PE P-38:0

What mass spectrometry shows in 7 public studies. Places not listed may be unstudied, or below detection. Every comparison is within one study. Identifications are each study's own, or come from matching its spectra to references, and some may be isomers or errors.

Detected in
sciatic nerve (Mus musculus) [2 studies]
GSC 8-11 cells (Homo sapiens) [1 study]
kidney (Mus musculus) [1 study]
retina (Mus musculus) [1 study]
dorsal root ganglion (Mus musculus) [1 study]
blood serum (Mus musculus) [1 study]
colon (Rattus norvegicus) [1 study]
intestinal neoplasm (Rattus norvegicus) [1 study]
cultured cells (Trypanosoma brucei brucei) [1 study]

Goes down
MMV689028 (0.5 µM, 5 h) vs DMSO [cultured bloodstream-form Trypanosoma brucei brucei strain 427 cells]: 1.8× (n=4)
MMV689029 (0.5 µM, 5 h) vs DMSO [cultured bloodstream-form Trypanosoma brucei brucei strain 427 cells]: 2× (n=4)